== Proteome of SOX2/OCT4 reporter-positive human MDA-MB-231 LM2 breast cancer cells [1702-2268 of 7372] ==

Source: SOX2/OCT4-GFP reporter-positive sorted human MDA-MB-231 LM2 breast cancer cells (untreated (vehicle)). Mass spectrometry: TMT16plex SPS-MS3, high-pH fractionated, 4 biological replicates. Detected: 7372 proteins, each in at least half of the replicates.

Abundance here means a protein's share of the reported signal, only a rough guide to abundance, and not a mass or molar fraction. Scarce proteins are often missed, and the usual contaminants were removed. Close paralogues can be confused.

SUGP1 [Q8IWZ8]: 0.017%; MAT2B [A0A140VJP2]: 0.017%; STK39 [X5DP03]: 0.017%; CALD1 [E7EX44]: 0.017%; RPS16 [P62249]: 0.017%; TRIP6 [Q15654]: 0.017%; C1QBP [Q07021]: 0.017%; ADD1 [E7ENY0]: 0.017%; DNAJC9 [Q8WXX5]: 0.017%; RBM17 [Q5W009]: 0.017%; P3H1 [Q32P28]: 0.017%; CARM1 [Q86X55]: 0.017%; ZC3H14 [Q6PJT7]: 0.017%; CRYZ [Q08257]: 0.017%; POLDIP3 [Q9BY77]: 0.017%; ATP6V1E1 [Q53Y06]: 0.017%; PHF6 [A0A0D9SGE8]: 0.017%; STAG1 [Q8WVM7]: 0.017%; HMGN5 [P82970]: 0.017%; LEMD3 [Q9Y2U8]: 0.017%; BIN1 [O00499]: 0.017%.
C9orf78 [Q9NZ63]: 0.017%; PLOD3 [O60568]: 0.017%; MVK [Q03426]: 0.017%; FIP1L1 [Q6UN15]: 0.017%; DLG1 [Q12959]: 0.017%; AIMP2 [A0A024QZY1]: 0.017%; ARMCX2 [A8K5M7]: 0.017%; MUC5AC [P98088]: 0.017%; PRIM1 [Q53F98]: 0.017%; LIG3 [P49916]: 0.017%; KRAS [I1SRC5]: 0.017%; CWF19L1 [Q69YN2]: 0.017%; MRPS31 [Q92665]: 0.017%; KHDRBS1 [Q07666]: 0.017%; TUBGCP3 [Q96CW5]: 0.017%; hCG_18987 [A0A384MDS4]: 0.017%; MET [A0A024R759]: 0.017%; PALS2 [Q9NZW5]: 0.017%; SEC13 [P55735]: 0.017%; NUP85 [Q9BW27]: 0.017%; CPNE1 [B0QZ18]: 0.017%.
PLRG1 [O43660]: 0.017%; ARL2 [Q53YD8]: 0.017%; TM9SF2 [A0A024QYR8]: 0.017%; MAPK14 [A0A024RD15]: 0.017%; SMARCE1 [Q969G3]: 0.017%; JAG1 [P78504]: 0.017%; MYL6 [G3V1V0]: 0.017%; GSTZ1 [G3V5T0]: 0.017%; TXNDC9 [O14530]: 0.017%; QSOX2 [Q6ZRP7]: 0.017%; TDRD7 [Q8NHU6]: 0.017%; FAM91A1 [Q658Y4]: 0.017%; NRBP1 [Q9UHY1]: 0.017%; TBK1 [Q9UHD2]: 0.017%; A0A3B3ISV5 (Leucine-rich repeat-containing protein 57): 0.017%; CSK [B5BU52]: 0.017%; TIMM50 [Q3ZCQ8]: 0.017%; PDPK1 [O15530]: 0.017%; RBM6 [A8K6Q4]: 0.017%; GPS1 [C9JFE4]: 0.017%; SDAD1 [E7EW05]: 0.017%.
RANBP1 [A0A140VK94]: 0.017%; ARFIP1 [P53367]: 0.017%; VIPAS39 [G3V4K3]: 0.017%; CNP [P09543]: 0.017%; PSMB3 [P49720]: 0.017%; CLINT1 [A0A0S2Z4Y4]: 0.017%; ALDH16A1 [Q8IZ83]: 0.017%; RBM12B [Q8IXT5]: 0.017%; RFC1 [P35251]: 0.017%; CTSB [P07858]: 0.017%; PLOD2 [O00469]: 0.017%; FBXL18 [Q96ME1]: 0.017%; G3BP2 [A0A024RDE5]: 0.017%; EIF3J [A0A024R5S5]: 0.017%; TRAF1 [Q13077]: 0.017%; SLC4A7 [Q9Y6M7]: 0.017%; WRNIP1 [B3KT25]: 0.017%; A0A384MDR8 (Epididymis secretory sperm binding protein): 0.017%; CANT1 [A0A024R8U8]: 0.017%; ZC2HC1A [Q96GY0]: 0.017%; SERPINE1 [A0A024QYT5]: 0.017%.
THUMPD1 [Q9NXG2]: 0.017%; ASPM [Q8IZT6]: 0.017%; DNAJC8 [O75937]: 0.017%; ATP6V0A2 [Q9Y487]: 0.017%; APEX1 [Q5TZP7]: 0.017%; TOR1AIP2 [Q8NFQ8]: 0.017%; ARHGAP45 [A0A2X0U2E5]: 0.017%; ABHD14A-ACY1 [A0A1B0GW23]: 0.017%; RPS9 [A0A024R4M0]: 0.017%; UBE2N [V9HW41]: 0.017%; CCDC47 [Q96A33]: 0.017%; UBQLN1 [Q9UMX0]: 0.017%; BAG2 [O95816]: 0.017%; DDX17 [A0A1W2PQ51]: 0.017%; ZFYVE1 [G3V5N8]: 0.017%; MTCL2 [O94964]: 0.017%; ARMT1 [Q9H993]: 0.017%; LAS1L [Q9Y4W2]: 0.017%; NDRG1 [Q597H1]: 0.017%; TAOK1 [A0A024QZ70]: 0.017%; TRIM47 [Q96LD4]: 0.017%.
ACSL1 [A8K9T3]: 0.017%; KRT7 [P08729]: 0.017%; PTGES3 [A0A087WYT3]: 0.017%; CSTF2T [Q9H0L4]: 0.017%; MINDY3 [Q9H8M7]: 0.017%; NUDCD3 [Q8IVD9]: 0.017%; ASAP1 [Q9ULH1]: 0.017%; CHAF1B [Q13112]: 0.017%; SNRPD2 [P62316]: 0.017%; MAPKAPK3 [A8K4K4]: 0.017%; H0YHG0 (DnaJ homolog subfamily C member 14): 0.017%; DFFA [O00273]: 0.017%; EIF2B1 [Q14232]: 0.017%; SKA1 [Q96BD8]: 0.016%; NSFL1C [Q53FE8]: 0.016%; RIN1 [Q13671]: 0.016%; QNG1 [Q5T6V5]: 0.016%; TSR1 [Q2NL82]: 0.016%; PPME1 [A0A140VK39]: 0.016%; A0A384ME37 (Epididymis secretory sperm binding protein): 0.016%; CHTF18 [Q8WVB6]: 0.016%.
TACC3 [Q9Y6A5]: 0.016%; CHORDC1 [A0A024R394]: 0.016%; EP300 [Q09472]: 0.016%; CELF1 [Q92879]: 0.016%; EPHX1 [R4SBI6]: 0.016%; SEMA7A [O75326]: 0.016%; FTO [A0A1B0GVH5]: 0.016%; SCAF8 [B7Z3A4]: 0.016%; KIDINS220 [Q9ULH0]: 0.016%; MORF4L1 [B3KTM8]: 0.016%; CAPNS1 [P04632]: 0.016%; DNAJC2 [Q99543]: 0.016%; SF1 [Q15637]: 0.016%; ZNF800 [Q2TB10]: 0.016%; TAX1BP1 [B4DSG5]: 0.016%; FANCD2 [Q9BXW9]: 0.016%; PURA [Q00577]: 0.016%; GRHPR [Q9UBQ7]: 0.016%; UQCRC1 [P31930]: 0.016%; RNASEH2B [Q5TBB1]: 0.016%; MOB1B [Q7L9L4]: 0.016%.
PHKB [Q93100]: 0.016%; ELMSAN1 [A0A1C7CYX1]: 0.016%; ITGB5 [P18084]: 0.016%; GEMIN4 [I3L2C7]: 0.016%; ZMYM3 [Q14202]: 0.016%; CAVIN2 [O95810]: 0.016%; CS [A0A024RB75]: 0.016%; MCAM [P43121]: 0.016%; GTF2H1 [B2R7G4]: 0.016%; ZC3H7A [Q8IWR0]: 0.016%; LARP7 [Q4G0J3]: 0.016%; APAF1 [O14727]: 0.016%; MSI2 [B4DHE8]: 0.016%; TRMT1L [Q7Z2T5]: 0.016%; MGME1 [Q9BQP7]: 0.016%; EML4 [Q9HC35]: 0.016%; CALB2 [A0A140VK08]: 0.016%; GPKOW [Q92917]: 0.016%; SEC61A1 [B4DR61]: 0.016%; TBC1D4 [O60343]: 0.016%; GRB2 [B3KR50]: 0.016%.
KRR1 [Q13601]: 0.016%; GMPR2 [F8WAN9]: 0.016%; MRI1 [Q9BV20]: 0.016%; RPL15 [A0A024R2Q4]: 0.016%; ZCCHC8 [Q6NZY4]: 0.016%; ORC3 [Q9UBD5]: 0.016%; SYNE3 [Q6ZMZ3]: 0.016%; SLC4A2 [Q9UEY6]: 0.016%; NEDD8-MDP1 [E9PL57]: 0.016%; PCK2 [A0A384MTT2]: 0.016%; ATP6V1B2 [A0A140VK65]: 0.016%; CTTNBP2NL [Q9P2B4]: 0.016%; DENND4C [Q5VZ89]: 0.016%; DNAJB11 [Q9UBS4]: 0.016%; ATP6V0D1 [F5GYQ1]: 0.016%; MCM3AP [O60318]: 0.016%; IFIT3 [Q5T765]: 0.016%; AIMP1 [Q12904]: 0.016%; A0A384P5K2 (Epididymis secretory sperm binding protein): 0.016%; SAP18 [O00422]: 0.016%; MCCC2 [Q9HCC0]: 0.016%.
SNRPD3 [P62318]: 0.016%; RAB14 [P61106]: 0.016%; CLIP2 [A7E2F7]: 0.016%; POP1 [Q99575]: 0.016%; SNX8 [B2RDT8]: 0.016%; PARN [O95453]: 0.016%; MYDGF [Q969H8]: 0.016%; SLC12A4 [Q9UP95]: 0.016%; NOTCH2 [Q04721]: 0.016%; AXL [P30530]: 0.016%; SRI [C9J0K6]: 0.016%; RTCA [O00442]: 0.016%; KIN [O60870]: 0.016%; LMAN2 [A8K7T4]: 0.016%; RPS7 [P62081]: 0.016%; HDAC1 [Q6IT96]: 0.016%; MAP7D1 [Q3KQU3]: 0.016%; STAT2 [R9QDY7]: 0.016%; ZNF592 [Q92610]: 0.016%; BMP2K [Q9NSY1]: 0.016%; PSMD4 [P55036]: 0.016%.
GPX4 [K7ERP4]: 0.016%; RBM27 [Q9P2N5]: 0.016%; UBA3 [Q8TBC4]: 0.016%; LMCD1 [Q9NZU5]: 0.016%; WDR6 [A0A087X295]: 0.016%; DUS3L [Q96G46]: 0.016%; SNX12 [A0A087X0R6]: 0.016%; SEC22B [O75396]: 0.016%; OXR1 [Q8N573]: 0.016%; FCHO2 [Q0JRZ9]: 0.016%; PRDX4 [Q13162]: 0.016%; ERRFI1 [Q9UJM3]: 0.016%; PRPF38A [Q8NAV1]: 0.016%; BCAR1 [P56945]: 0.016%; PLAU [E7ET40]: 0.016%; SUCLA2 [Q9P2R7]: 0.016%; EHMT1 [Q9H9B1]: 0.016%; MTX1 [Q13505]: 0.016%; ARHGAP21 [J3JSM9]: 0.016%; AGK [E9PC15]: 0.016%; IRF2BP1 [Q8IU81]: 0.016%.
SOD1 [P00441]: 0.016%; BUD31 [P41223]: 0.016%; SPTLC1 [A0A024R277]: 0.016%; SUN1 [A0A146IHP0]: 0.016%; ARFGAP2 [G5E9L0]: 0.016%; BCCIP [Q9P287]: 0.016%; SEC24B [O95487]: 0.015%; FKBP9 [O95302]: 0.015%; FABP5 [Q01469]: 0.015%; NUDT9 [Q8NG26]: 0.015%; DFNA5 [A0A024RA58]: 0.015%; MPDZ [O75970]: 0.015%; NDUFA9 [Q9BTT5]: 0.015%; EWSR1 [B0QYK0]: 0.015%; ATP2B4 [P23634]: 0.015%; NELFCD [X6RLT1]: 0.015%; INTS1 [Q8N201]: 0.015%; RIPK1 [Q13546]: 0.015%; PNPT1 [Q8TCS8]: 0.015%; TMTC3 [B4DZ55]: 0.015%; CAV1 [Q2TNI1]: 0.015%.
B4E2S3 (cDNA FLJ56561): 0.015%; POLR1E [Q9GZS1]: 0.015%; PSMD10 [O75832]: 0.015%; ARHGEF18 [A0A2X0SSI0]: 0.015%; NME7 [Q9Y5B8]: 0.015%; PTPN14 [Q15678]: 0.015%; CHAF1A [Q13111]: 0.015%; METTL13 [B4E2X3]: 0.015%; POLR1B [Q9H9Y6]: 0.015%; TMX1 [Q9H3N1]: 0.015%; DSG2 [Q14126]: 0.015%; NELFA [A0A0C4DFX9]: 0.015%; SNX2 [O60749]: 0.015%; DUT [P33316]: 0.015%; MTA1 [E7ESY4]: 0.015%; TRIM24 [B4DYZ9]: 0.015%; PHAX [Q9H814]: 0.015%; ACOX1 [A0A024R8L7]: 0.015%; JUP [A0A0S2Z487]: 0.015%; EPHB2 [Q4LE53]: 0.015%; ARHGAP31 [A0A2X0SF93]: 0.015%.
MTMR6 [Q9Y217]: 0.015%; OSMR [Q99650]: 0.015%; PAF1 [A0A024R0H6]: 0.015%; PRKAA1 [Q13131]: 0.015%; MTMR1 [F8WA39]: 0.015%; CAMK1 [B0YIY3]: 0.015%; UAP1L1 [Q3KQV9]: 0.015%; NAV1 [A0A0A0MRJ3]: 0.015%; ITGA5 [A0A024RB01]: 0.015%; DNAJB14 [Q8TBM8]: 0.015%; SASH1 [O94885]: 0.015%; GALNT2 [Q10471]: 0.015%; RPL13 [P26373]: 0.015%; UCHL5 [Q9Y5K5]: 0.015%; NES [D3DVC4]: 0.015%; GABARAPL2 [P60520]: 0.015%; RPL18 [G3V203]: 0.015%; TRIM26 [Q12899]: 0.015%; ZYX [Q15942]: 0.015%; PGM2L1 [Q6PCE3]: 0.015%; ECH1 [Q13011]: 0.015%.
APBB2 [Q92870]: 0.015%; ZNF217 [O75362]: 0.015%; SFXN1 [Q9H9B4]: 0.015%; UBE2K [P61086]: 0.015%; TIMELESS [Q9UNS1]: 0.015%; PITPNA [Q00169]: 0.015%; IDH3G [P51553]: 0.015%; NMI [Q13287]: 0.015%; REEP5 [Q00765]: 0.015%; RAB21 [A0A024RBA9]: 0.015%; TUBA4A [P68366]: 0.015%; ANKS1A [Q92625]: 0.015%; ALKBH5 [Q6P6C2]: 0.015%; SHMT1 [P34896]: 0.015%; LRCH3 [Q96II8]: 0.015%; ZC3H7B [Q9UGR2]: 0.015%; PGLS [O95336]: 0.015%; AGTPBP1 [Q9UPW5]: 0.015%; FUBP3 [A0A024R8A7]: 0.015%; DYNLL1 [Q6FGH9]: 0.015%; GATAD2A [A0A024R7K7]: 0.015%.
PTK7 [Q13308]: 0.015%; CYLD [A8KAB0]: 0.015%; PSMA2 [P25787]: 0.015%; RAB35 [Q15286]: 0.015%; MRPL39 [Q9NYK5]: 0.015%; CAPZA2 [A4D0V4]: 0.015%; RAP1B [A0A024RB87]: 0.015%; CDK5RAP2 [Q96SN8]: 0.015%; IQGAP2 [A0A024RAJ8]: 0.015%; UTP4 [Q969X6]: 0.015%; NOP14 [A8KA74]: 0.015%; MPHOSPH10 [B3KPV5]: 0.015%; CDC16 [Q13042]: 0.015%; HPCAL1 [Q6FGY1]: 0.015%; BRIX1 [Q8TDN6]: 0.015%; CYRIB [Q9NUQ9]: 0.015%; MAPRE2 [Q15555]: 0.015%; OSBPL9 [B1AKJ6]: 0.015%; AP3M1 [Q9Y2T2]: 0.015%; FAM98B [Q52LJ0]: 0.015%; ACADM [Q5T4U5]: 0.015%.
ARHGAP10 [A0A2X0SFB3]: 0.015%; SCYL1 [Q96KG9]: 0.015%; GPAT3 [Q53EU6]: 0.015%; ARHGEF16 [Q5VV41]: 0.015%; EIF2B5 [Q13144]: 0.015%; NUDT21 [B2R6U8]: 0.015%; HNRNPA0 [Q13151]: 0.015%; ACBD5 [B7Z2R7]: 0.015%; MRPS27 [A0A024RAJ1]: 0.015%; BCAS2 [B2R7W3]: 0.015%; WASF2 [Q9Y6W5]: 0.015%; IMPA1 [P29218]: 0.015%; PSPC1 [Q8WXF1]: 0.015%; PPP4R2 [Q9NY27]: 0.015%; TELO2 [Q9Y4R8]: 0.015%; DNTTIP1 [Q9H147]: 0.015%; RPS8 [Q5JR94]: 0.015%; SEC24A [O95486]: 0.015%; GABPA [Q8IYS3]: 0.015%; WTAP [Q15007]: 0.015%; ITPR1 [A0A3B3ITU8]: 0.015%.
CTCF [P49711]: 0.015%; THADA [Q6YHU6]: 0.015%; MED1 [Q15648]: 0.015%; CASK [O14936]: 0.015%; HSPBP1 [Q9NZL4]: 0.015%; ATP2C1 [P98194]: 0.015%; UBR7 [Q8N806]: 0.015%; VAPB [Q53XM7]: 0.015%; NEDD1 [A8K1Z3]: 0.015%; STUB1 [Q9UNE7]: 0.015%; SRPK2 [P78362]: 0.015%; TRIP13 [Q15645]: 0.015%; PBXIP1 [Q96AQ6]: 0.015%; CEP97 [Q8IW35]: 0.015%; SRM [P19623]: 0.015%; INTS13 [Q9NVM9]: 0.015%; PRAG1 [Q86YV5]: 0.015%; P3H2 [Q8IVL5]: 0.015%; MIS18BP1 [Q6P0N0]: 0.015%; RNF214 [Q8ND24]: 0.015%; DDAH1 [O94760]: 0.015%.
MRPL4 [Q9BYD3]: 0.015%; BACC1 [Q8IXM2]: 0.015%; GGCT [A0A090N7V5]: 0.015%; WASHC5 [Q12768]: 0.015%; TMED9 [B2R8A2]: 0.015%; NECAP2 [Q9NVZ3]: 0.015%; CHMP7 [Q8WUX9]: 0.015%; EGLN1 [R4SCP5]: 0.015%; COG7 [P83436]: 0.015%; VTA1 [A0A087WY55]: 0.015%; MASTL [Q96GX5]: 0.015%; FAM65A [A0A0A0MTL6]: 0.015%; STOML2 [Q9UJZ1]: 0.014%; MLKL [Q8NB16]: 0.014%; GYS1 [Q53ER0]: 0.014%; CASP7 [P55210]: 0.014%; SERPINB8 [P50452]: 0.014%; XPO4 [Q9C0E2]: 0.014%; PLPBP [O94903]: 0.014%; SMC6 [A0A2S1ZR87]: 0.014%; PRPF19 [Q9UMS4]: 0.014%.
SPDL1 [Q96EA4]: 0.014%; CFL2 [Q549N0]: 0.014%; IDI1 [Q13907]: 0.014%; PTK2 [Q05397]: 0.014%; C2CD5 [B7ZLK1]: 0.014%; MOV10 [Q5JR04]: 0.014%; U2AF1 [Q01081]: 0.014%; SDF4 [A0A024R084]: 0.014%; POLD3 [B7ZAQ5]: 0.014%; RPS25 [P62851]: 0.014%; VPS39 [Q96JC1]: 0.014%; TERF2IP [Q9NYB0]: 0.014%; C17orf75 [Q9HAS0]: 0.014%; SLIT2 [O94813]: 0.014%; ALDH2 [A0A384NPN7]: 0.014%; MANF [P55145]: 0.014%; GOLM1 [Q8NBJ4]: 0.014%; TXNDC17 [A0A140VJY7]: 0.014%; EPS8L2 [Q9H6S3]: 0.014%; CC2D1B [Q5T0F9]: 0.014%; MTX2 [O75431]: 0.014%.
PML [P29590]: 0.014%; INTS3 [Q68E01]: 0.014%; SRP9 [P49458]: 0.014%; USP11 [Q6P453]: 0.014%; UROD [P06132]: 0.014%; NSMCE3 [Q96MG7]: 0.014%; QSER1 [Q2KHR3]: 0.014%; CDCA2 [E9PEI0]: 0.014%; LTN1 [O94822]: 0.014%; DOP1B [Q9Y3R5]: 0.014%; TXLNG [Q9NUQ3]: 0.014%; LSM14B [Q5TBP9]: 0.014%; EXOSC9 [Q06265]: 0.014%; STXBP4 [Q6ZWJ1]: 0.014%; SCARB2 [A0A1W2PS43]: 0.014%; TIPRL [O75663]: 0.014%; DAB2 [P98082]: 0.014%; CNOT3 [A0A024R4R3]: 0.014%; AIP [D0EKE5]: 0.014%; TOE1 [Q96GM8]: 0.014%; SMARCAD1 [Q9H4L7]: 0.014%.
DDX41 [J3KNN5]: 0.014%; HAT1 [O14929]: 0.014%; GINS3 [Q9BRX5]: 0.014%; ARF4 [P18085]: 0.014%; DHPS [A0A024R7D0]: 0.014%; B7Z2P6 (cDNA FLJ55296, highly similar to Homo sapiens WD repeat domain 42A (WDR42A), mRNA): 0.014%; IL18 [Q14116]: 0.014%; BRAP [J3KNN7]: 0.014%; LSM2 [Q9Y333]: 0.014%; TLN2 [Q9Y4G6]: 0.014%; APOA1BP [B4DP80]: 0.014%; BRD2 [A0A140T9E9]: 0.014%; WDFY3 [A0A024RDI0]: 0.014%; PPP2CA [P67775]: 0.014%; ARPIN [Q7Z6K5]: 0.014%; KIAA1609 [D3DUL8]: 0.014%; ISOC1 [Q96CN7]: 0.014%; CCNH [P51946]: 0.014%; NVL [O15381]: 0.014%; LIMD1 [C9JRJ5]: 0.014%; HLTF [Q14527]: 0.014%.
GSR [V9HW90]: 0.014%; RPS24 [A0A2R8Y849]: 0.014%; ANK2 [A0A024RDI4]: 0.014%; SNRNP40 [A0MNP2]: 0.014%; PDLIM5 [Q96HC4]: 0.014%; SEPHS1 [P49903]: 0.014%; PTCD3 [Q96EY7]: 0.014%; STT3A [P46977]: 0.014%; RAB8A [P61006]: 0.014%; TSNAX [A0A024R3V8]: 0.014%; UTP15 [Q8TED0]: 0.014%; ZZEF1 [O43149]: 0.014%; NHERF2 [Q15599]: 0.014%; EP400 [Q96L91]: 0.014%; RGS10 [O43665]: 0.014%; NDRG3 [B7Z341]: 0.014%; HPF1 [Q9NWY4]: 0.014%; NT5DC1 [Q5TFE4]: 0.014%; GLS [O94925]: 0.014%; NIFK [Q9BYG3]: 0.014%; GLO1 [Q04760]: 0.014%.
RAB1A [Q5U0I6]: 0.014%; LSG1 [Q9H089]: 0.014%; H2AC18 [Q6FI13]: 0.014%; PMPCA [Q10713]: 0.014%; UFD1 [Q92890]: 0.014%; PTGR1 [A0A024R172]: 0.014%; RIMOC1 [A6NDU8]: 0.014%; CSTF2 [P33240]: 0.014%; SMG6 [Q86US8]: 0.014%; PDE12 [F6T1Q0]: 0.014%; ITM2B [Q9NX12]: 0.014%; METAP1 [P53582]: 0.014%; PPM1A [A0A024R6A5]: 0.014%; PSMA3 [P25788]: 0.014%; ERCC2 [P18074]: 0.014%; ATP13A1 [A0A024R7N2]: 0.014%; TP53 [B6E4X6]: 0.014%; ELAVL1 [Q15717]: 0.014%; UBE2Q1 [Q7Z7E8]: 0.014%; ZC3H4 [Q9UPT8]: 0.014%; SUPV3L1 [Q8IYB8]: 0.014%.
OGFOD1 [A0A0A0MTR2]: 0.014%; ATP5PD [O75947]: 0.014%; ENAH [A0A0U1RRM6]: 0.014%; IGF2BP2 [Q9Y6M1]: 0.014%; RAE1 [P78406]: 0.014%; RPRD1B [Q9NQG5]: 0.014%; HSPB1 [P04792]: 0.014%; CD55 [B1AP13]: 0.014%; WDR45B [Q5MNZ6]: 0.014%; CFAP298 [P57076]: 0.014%; SETD3 [Q86TU7]: 0.014%; RP2 [O75695]: 0.014%; UBFD1 [O14562]: 0.014%; DDX49 [Q9Y6V7]: 0.014%; GTF2F1 [P35269]: 0.014%; NCKIPSD [Q9NZQ3]: 0.014%; CBX1 [P83916]: 0.014%; TFAM [E5KSX8]: 0.014%; DDAH2 [O95865]: 0.014%; CPNE8 [Q86YQ8]: 0.014%; HDGFL2 [Q7Z4V5]: 0.014%.
GBP2 [P32456]: 0.014%; ATL2 [Q8NHH9]: 0.014%; OSTF1 [Q92882]: 0.014%; TBC1D10B [Q4KMP7]: 0.014%; CASP8 [Q14790]: 0.014%; APOBEC3B [Q9UH17]: 0.014%; CMSS1 [D3DN44]: 0.014%; SNX18 [Q96RF0]: 0.014%; SCRN3 [Q0VDG4]: 0.014%; AACS [Q86V21]: 0.014%; PPP3CA [A0A0S2Z4B5]: 0.014%; CSNK1A1 [P48729]: 0.014%; ACBD3 [A0A024R3P9]: 0.014%; THOC6 [Q86W42]: 0.014%; FAM136A [Q96C01]: 0.014%; MBNL1 [A0A0A0MQX8]: 0.014%; RBM19 [Q9Y4C8]: 0.014%; RPL14 [Q6IPH7]: 0.014%; ARID4B [A0A024R3R1]: 0.014%; VPS45 [Q9NRW7]: 0.014%; MAP7D3 [Q8IWC1]: 0.014%.
SLAIN2 [Q9P270]: 0.014%; CORO2B [Q9UQ03]: 0.014%; TIAL1 [Q01085]: 0.014%; PDE8A [O60658]: 0.014%; SMU1 [A0MNN4]: 0.014%; UBLCP1 [Q8WVY7]: 0.014%; SRRM1 [A0A0S2Z4Z6]: 0.013%; GBA [A0A0G2JLB3]: 0.013%; RELCH [A0A2R8Y566]: 0.013%; OSBPL11 [Q9BXB4]: 0.013%; PHLDB1 [A0A024R3F4]: 0.013%; PSPH [P78330]: 0.013%; ZC3H13 [Q5T200]: 0.013%; RALGAPA1 [A0A1B0GUI1]: 0.013%; NBN [A6H8Y5]: 0.013%; KIRREL1 [Q96J84]: 0.013%; TOR1A [B4DGM9]: 0.013%; ATG2A [Q2TAZ0]: 0.013%; AP3S1 [Q92572]: 0.013%; PTPA [Q15257]: 0.013%; DCAF7 [P61962]: 0.013%.